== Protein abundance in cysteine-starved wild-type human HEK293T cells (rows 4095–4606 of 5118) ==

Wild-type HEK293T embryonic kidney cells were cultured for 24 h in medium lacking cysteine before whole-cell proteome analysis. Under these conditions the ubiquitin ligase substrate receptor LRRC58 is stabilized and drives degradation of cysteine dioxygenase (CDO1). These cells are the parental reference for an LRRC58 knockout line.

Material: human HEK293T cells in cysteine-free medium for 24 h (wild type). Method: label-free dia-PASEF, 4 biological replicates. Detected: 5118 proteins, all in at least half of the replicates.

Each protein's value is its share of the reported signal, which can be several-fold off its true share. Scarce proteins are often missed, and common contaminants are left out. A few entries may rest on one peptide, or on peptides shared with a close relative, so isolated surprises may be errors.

gene	share (ppm)	detected in
HEMK2	13	4/4
AFG3L2	13	3/4
USP28	13	4/4
PARVA	13	4/4
ANKRD28	13	4/4
INTS14	13	4/4
HOXA5	13	3/4
GTF3C2	13	4/4
GPX4	13	4/4
FYCO1	13	4/4
KIF2A	13	4/4
ATXN3	13	4/4
YIPF6	13	4/4
TGOLN2	13	4/4
SCRN2	13	4/4
R3HCC1L	13	4/4
TIMELESS	13	4/4
MSL1	13	4/4
HINT3	13	4/4
ENTR1	13	4/4
SEC61A1	13	4/4
TCEAL5/TCEAL3	13	4/4
YPEL5	13	4/4
SNF8	13	4/4
ASCC1	13	4/4
CLASP2	13	4/4
VPS36	13	4/4
NOVA1	13	4/4
C14orf119	13	4/4
ARID3A	13	4/4
BAD	13	4/4
MRPL38	13	4/4
PAK4	13	4/4
MRPL35	13	3/4
BCORL1	13	4/4
BRD9	13	4/4
SCARB1	13	4/4
EFL1	13	4/4
COL3A1	13	4/4
DTNA	13	4/4
F11R	13	4/4
RRAGA	13	4/4
NFKBIE	13	4/4
ZNF581	13	4/4
CSPP1	13	4/4
BCKDHB	13	4/4
UNG	13	4/4
ZBTB10	13	3/4
ARHGEF6	13	3/4
DYNLL2	13	4/4
EIF2A	13	4/4
RPP14	13	2/4
SMARCAD1	13	4/4
WNK2	13	4/4
PSMG4	13	4/4
NEU1	13	4/4
DUS3L	13	4/4
SH3GLB2	13	4/4
SMAP2	13	4/4
CCDC186	13	4/4
DDX10	13	4/4
ASPSCR1	13	4/4
PPP3CB	13	4/4
COPS7A	12	4/4
PPP1R18	12	4/4
AASS	12	4/4
CEP97	12	4/4
UBR5	12	4/4
KLC3	12	4/4
JCAD	12	4/4
SMARCB1	12	4/4
ZNF639	12	4/4
TOM1L1	12	4/4
DPCD	12	4/4
AP3S1	12	4/4
HSPA12A	12	4/4
SNAPC5	12	4/4
BCL11A	12	4/4
CDC16	12	4/4
NEMF	12	4/4
TTC33	12	4/4
PCF11	12	4/4
ZMYM3	12	4/4
RABL3	12	4/4
SLC38A1	12	4/4
ZNF358	12	4/4
CDC42EP2	12	4/4
MRPS33	12	4/4
ATAD5	12	4/4
RRP7A	12	4/4
MPDU1	12	3/4
YIPF5	12	4/4
SMAD2	12	4/4
CAMK2G	12	4/4
MED23	12	4/4
MSTO1	12	4/4
PRMT9	12	4/4
EDEM3	12	4/4
DHX37	12	4/4
SPPL2A	12	4/4
CEP41	12	4/4
HMGCL	12	4/4
GGA2	12	4/4
SCCPDH	12	3/4
VMA22	12	4/4
SWI5	12	4/4
ERCC6	12	3/4
OTUD4	12	4/4
NAF1	12	4/4
MACO1	12	4/4
NOL9	12	4/4
WDR6	12	4/4
PYGM	12	3/4
SUMF1	12	4/4
LRWD1	12	4/4
MAIP1	12	4/4
BAIAP2L1	12	4/4
SMAD4	12	4/4
RREB1	12	4/4
CHM	12	4/4
ABCC1	12	4/4
HMOX1	12	4/4
CDC23	12	4/4
DAB2	12	4/4
CBX4	12	4/4
STXBP2	12	4/4
INTS11	12	4/4
CUEDC1	12	3/4
RAB31/RAB22A	12	4/4
POLR3H	12	3/4
EGLN1	12	4/4
CTSV	12	4/4
GMFG	12	3/4
CALCOCO2	12	4/4
ZBTB33	12	4/4
DNAAF10	12	4/4
RUFY3	12	4/4
SKIC2	12	4/4
TFPT	12	4/4
FAM171A2	12	4/4
EHD4	12	4/4
CCDC88A	12	4/4
TAF13	12	4/4
PHC1	12	4/4
SLC5A6	12	4/4
CLGN	12	4/4
ZBTB7A	12	4/4
SOST	12	2/4
PTPN23	12	4/4
NAA20	12	4/4
QTRT2	12	4/4
CRYGD	12	3/4
ARRB2	12	4/4
RELCH	12	4/4
PLIN2	12	4/4
MRPL21	12	4/4
PRR14L	12	4/4
ATG16L1	12	3/4
MRPL4	12	3/4
NDUFC2	12	4/4
KIDINS220	12	4/4
FNBP1L	12	3/4
QSOX2	12	4/4
GAP43	12	4/4
AP3M1	12	4/4
POLR1E	11	4/4
EP400	11	4/4
CPLX1	11	4/4
CAMSAP2	11	4/4
KAT6A	11	4/4
TRAPPC12	11	4/4
RAB32	11	4/4
COG6	11	4/4
SERPINF1	11	4/4
MGST2	11	3/4
CDR2L	11	4/4
TMED1	11	4/4
AAK1	11	3/4
VMP1	11	3/4
CHUK	11	4/4
CENPU	11	4/4
UBE4B	11	4/4
ZSCAN26	11	4/4
CLCN7	11	4/4
TCF25	11	4/4
GIT1	11	3/4
ZWILCH	11	4/4
NOM1	11	4/4
ZNF106	11	4/4
POU3F2	11	3/4
MRPL33	11	4/4
USP48	11	4/4
DHX36	11	4/4
TIMM22	11	4/4
STOM	11	4/4
STX17	11	4/4
NUFIP1	11	4/4
ARHGEF7	11	4/4
ZNF738	11	4/4
TRNT1	11	4/4
ADAM9	11	4/4
EOGT	11	4/4
ZC3H10	11	4/4
AACS	11	4/4
TP53BP2	11	4/4
CPNE8	11	3/4
EFNB1	11	4/4
SDHAF3	11	4/4
FASTKD2	11	4/4
ERLEC1	11	4/4
CPS1	11	2/4
GEMIN7	11	4/4
NFS1	11	4/4
DNAJC13	11	4/4
RFXAP	11	4/4
CCP110	11	4/4
GPATCH2L	11	4/4
F9	11	4/4
TIMM23/TIMM23B	11	4/4
PLA2G15	11	4/4
WARS2	11	4/4
CWF19L2	11	4/4
PALS1	11	4/4
MRPS9	11	4/4
ZNF622	11	4/4
VPS45	11	4/4
CRNKL1	11	4/4
SERINC1	11	3/4
BIRC6	11	4/4
DERL1	11	4/4
PPTC7	11	4/4
LIAT1	11	3/4
CWC22	11	3/4
GLMP	11	4/4
NCAPH2	11	3/4
CENPT	11	4/4
ISG20L2	11	4/4
NSD1	11	4/4
GTF2H2/GTF2H2C	11	4/4
GSK3A	11	4/4
WDR11	11	4/4
TBC1D5	11	4/4
UTP20	11	4/4
KCTD15	11	4/4
AAAS	11	4/4
C11orf68	11	4/4
PHKG2	11	4/4
CYP51A1	11	4/4
CAND2	11	4/4
WASF3	11	4/4
UXT	11	4/4
ALAD	11	4/4
CNOT10	11	4/4
HIGD1A/HIGD1C	11	3/4
FPGT	11	3/4
PIP4K2A	11	3/4
PANK4	11	4/4
EMC7	11	4/4
RABGAP1L	11	4/4
ERCC2	10	4/4
GALNS	10	4/4
CDK12	10	4/4
RPAIN	10	3/4
NR2C2AP	10	4/4
AP1AR	10	4/4
FXR2	10	4/4
SPRYD7	10	4/4
OVCA2	10	4/4
USP22	10	4/4
COG3	10	4/4
LIN54	10	3/4
RDH11	10	4/4
SUZ12	10	4/4
ERO1B	10	4/4
STAT5B	10	4/4
P3H4	10	4/4
ATP11C	10	4/4
DNAJC11	10	4/4
IGF1R	10	4/4
ING1	10	4/4
ATG12	10	4/4
TONSL	10	2/4
CFAP97	10	2/4
CCDC22	10	4/4
STX16	10	3/4
MAFG	10	4/4
ZNHIT2	10	3/4
DNAJB2	10	4/4
FLAD1	10	4/4
MTA1	10	4/4
MGST3	10	3/4
ZNF319	10	4/4
ARL15	10	4/4
FBLIM1	10	4/4
LLGL1	10	4/4
LSS	10	4/4
TFCP2	10	4/4
SOX9	10	4/4
SCO1	10	4/4
TSEN34	10	4/4
ZHX2	10	4/4
PHACTR2	10	4/4
CLU	10	3/4
MIS12	10	3/4
IMPACT	10	4/4
EN2	10	4/4
HOMER2	10	4/4
MAPRE3	10	4/4
COG5	10	4/4
ITGAV	10	4/4
MED19	10	4/4
SRR	10	4/4
DNAJC1	10	4/4
CDC25C	10	4/4
GEMIN4	10	4/4
MIOS	10	3/4
MRPL3	10	4/4
XPO4	10	4/4
METTL2B	10	4/4
EZH2	10	4/4
GAN	10	4/4
KIF4A	10	4/4
NUDT19	10	4/4
CCDC102A	10	4/4
SERPINB1	9.9	4/4
EYA4	9.9	4/4
ITGA6	9.9	4/4
THNSL1	9.9	4/4
OPA1	9.9	4/4
CHD7	9.9	4/4
CUL5	9.9	4/4
ITSN1	9.9	4/4
NQO2	9.9	4/4
FBXO7	9.8	3/4
SGF29	9.8	3/4
C6orf120	9.8	4/4
SETD3	9.8	4/4
COBLL1	9.8	4/4
METTL5	9.7	3/4
CMSS1	9.7	4/4
NT5C2	9.7	4/4
RAD51C	9.7	4/4
MCRIP2	9.7	3/4
SIMC1	9.7	3/4
PPP6R2	9.7	2/4
INTS9	9.7	4/4
C16orf87	9.7	4/4
ACSS1	9.7	3/4
SUDS3	9.7	4/4
FLII	9.6	4/4
DLG3	9.6	4/4
MAF	9.6	4/4
BECN1	9.6	4/4
C2CD5	9.6	4/4
MAGED1	9.6	4/4
RNF5	9.5	4/4
DCAF8	9.5	4/4
NECTIN3	9.5	3/4
CITED1	9.5	4/4
SIRT5	9.5	4/4
TXNDC15	9.5	3/4
TDP2	9.5	4/4
MAML1	9.5	4/4
ECE1	9.5	4/4
NCOA2	9.5	4/4
PPP4R3B	9.5	4/4
POLE2	9.4	4/4
ARSA	9.4	4/4
XRN1	9.4	4/4
NDUFAF1	9.4	4/4
ELP3	9.4	4/4
USP19	9.4	4/4
PLA2G4A	9.4	3/4
METAP1D	9.4	4/4
ATAD2	9.4	4/4
TMOD2	9.4	4/4
APAF1	9.4	2/4
EPHB1	9.4	3/4
ECD	9.3	4/4
PCDH9	9.3	4/4
ITGB3BP	9.3	4/4
YRDC	9.3	4/4
ADA	9.3	4/4
SMIM8	9.3	3/4
LOX	9.3	2/4
OIP5	9.3	4/4
MRPS21	9.3	4/4
RBBP8	9.2	2/4
WASH6P	9.2	4/4
FKBP1B	9.2	4/4
VGLL4	9.2	4/4
ITPK1	9.2	3/4
RETREG3	9.2	4/4
L1RE1	9.2	3/4
ACADS	9.1	4/4
ANAPC1	9.1	4/4
SLC1A3	9.1	4/4
SGO1	9.1	4/4
MVD	9.1	4/4
ARNT	9.1	4/4
PPIP5K2	9.1	4/4
VPS18	9.1	4/4
DIMT1	9.1	4/4
CIC	9	3/4
KLF5	9	4/4
MOCS3	9	4/4
SIL1	8.9	4/4
WDR91	8.9	4/4
RIOX2	8.9	4/4
MOGS	8.9	4/4
NUMBL	8.9	3/4
MBIP	8.9	4/4
C1orf53	8.8	4/4
HACL1	8.8	3/4
INTS2	8.8	4/4
MRPS26	8.8	4/4
PCCA	8.8	4/4
KMT2D	8.8	4/4
SEL1L	8.8	3/4
RPS6KB1	8.8	4/4
SACM1L	8.8	4/4
TAF4	8.7	4/4
NEK1	8.7	3/4
HOOK2	8.7	4/4
S100P	8.7	4/4
SPATA33	8.7	4/4
LARP7	8.7	4/4
ATG13	8.7	4/4
SH3GL3	8.7	4/4
SLC25A31	8.6	2/4
SLC7A6	8.6	4/4
PRKAR2B	8.6	3/4
MRNIP	8.6	4/4
SLC6A15	8.6	2/4
DUS2	8.6	4/4
VKORC1L1	8.5	3/4
VAMP4	8.5	3/4
CTDP1	8.5	4/4
EMC4	8.5	4/4
MEIS3P1/MEIS3	8.5	3/4
NID1	8.5	3/4
STK10	8.5	3/4
KHDC4	8.5	4/4
ZNF507	8.5	4/4
FUT11	8.5	3/4
MRPS5	8.4	2/4
ZNF687	8.4	4/4
HOXA10	8.4	3/4
NMNAT1	8.4	4/4
STAT3	8.4	4/4
ARSB	8.4	4/4
CPPED1	8.4	4/4
EXOC3	8.4	4/4
CREM	8.4	4/4
ERCC1	8.4	4/4
TUBGCP2	8.4	4/4
BET1	8.3	4/4
PGM2L1	8.3	2/4
NR2F2	8.3	4/4
DDX51	8.2	3/4
SMTN	8.2	4/4
BICRA	8.2	4/4
SETD1A	8.2	4/4
GTF2E2	8.2	4/4
GXYLT1	8.2	4/4
E4F1	8.2	4/4
CDK9	8.2	4/4
TRAPPC1	8.2	4/4
CASP6	8.2	4/4
CASP2	8.2	4/4
SORBS1	8.2	3/4
PDE6D	8.2	4/4
WDR54	8.2	4/4
MYO1B	8.1	4/4
ASMTL	8.1	4/4
ELP5	8.1	4/4
GTF3C1	8.1	4/4
HDHD3	8.1	4/4
CRELD1	8.1	3/4
CDNF	8	4/4
ZNF184	8	2/4
ALDH3A2	8	4/4
LTO1	8	4/4
RIOK2	8	3/4
CD19	8	4/4
POLR3A	8	3/4
KIF15	8	3/4
COG2	8	4/4
NSMCE1	8	4/4
TMEM14C	8	4/4
ATP2C1	7.9	4/4
KLF12	7.9	4/4
YOD1	7.9	4/4
ILVBL	7.9	4/4
CC2D1B	7.9	3/4
TBP	7.9	4/4
TEX10	7.9	4/4
RAPGEF6	7.9	3/4
GNL1	7.9	3/4
EFNB3	7.8	3/4
C15orf39	7.8	4/4
DHTKD1	7.8	4/4
MAU2	7.8	4/4
ENPP1	7.8	4/4
PITX2	7.8	4/4
LXN	7.7	4/4
INPP1	7.7	3/4
GPATCH2	7.7	4/4
PLEKHA1	7.7	4/4
RLF	7.7	3/4
SAP130	7.7	3/4
SMPDL3B	7.7	4/4